== Chlorocebus sabaeus Ribosomal RNA processing 9, U3 small nucleolar RNA binding protein (RRP9) ==

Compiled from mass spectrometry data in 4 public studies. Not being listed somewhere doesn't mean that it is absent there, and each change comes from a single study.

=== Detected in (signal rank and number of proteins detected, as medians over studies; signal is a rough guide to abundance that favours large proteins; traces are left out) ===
- Vero E6 cells: no. 1100 of 5100 (2 studies, 880 to 1400)
- COS-7 cells: no. 1400 of 7900 (1 study)
- Vero E6 cells (Chlorocebus sabaeus with Severe acute respiratory syndrome coronavirus 2): no. 1200 of 4400 (3 studies, 1000 to 1900)